Rubcnl Protein associated with UVRAG as autophagy enhancer, Mus musculus

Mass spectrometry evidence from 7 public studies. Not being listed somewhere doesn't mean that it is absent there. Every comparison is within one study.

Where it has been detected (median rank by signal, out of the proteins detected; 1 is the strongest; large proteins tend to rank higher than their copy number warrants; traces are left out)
- B cells — #3200 of 6800 (2 studies, 2700 to 3800)
- spleen B cells — #3600 of 5300 (1 study)
- IMG microglial cells — #5600 of 8300 (1 study)

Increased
- MYCi361 vs untreated, both activated — primary B cells from mouse lymph nodes — 1.8× (n=3)
- GATA-2 -77 enhancer mutant vs wild type — FACS-sorted blood progenitor cells from mice — quantified only in -77 mutant (n=3)
- Compound 27 Elovl1 inhibitor (7 days) vs vehicle — membrane fraction of bone marrow cells from INR leukemic mice co-cultured with bone marrow endothelial cells — 2× (n=3)
- 4 weeks vs 1 week of age — kidney of C57BL/6J mice — 5.5× (n=10)

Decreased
- LPS + IL-4 stimulation vs naive — primary B cells from mouse lymph nodes, activated in culture — 2.2× (n=3)
- activated vs naive — primary B cells from mouse lymph nodes — 9.5× (n=3)
- anti-CD40 + IL-4 (40 h) vs naive — B cells purified from lymph nodes of adult C57BL/6 mice — 3.1× (n=3)
- anti-IgM + anti-CD40 (40 h) vs naive — B cells purified from lymph nodes of adult C57BL/6 mice — 1.6× (n=3)
- anti-IgM + anti-CD40 + IL-4 (40 h) vs naive — B cells purified from lymph nodes of adult C57BL/6 mice — 4.9× (n=3)
- anti-IgM + IL-4 (40 h) vs naive — B cells purified from lymph nodes of adult C57BL/6 mice — 2.3× (n=3)
- LPS (24 h) vs untreated, in Kdm5b knockout cells — immortalized adult-derived mouse microglial (IMG) cells — 2.4× (n=3)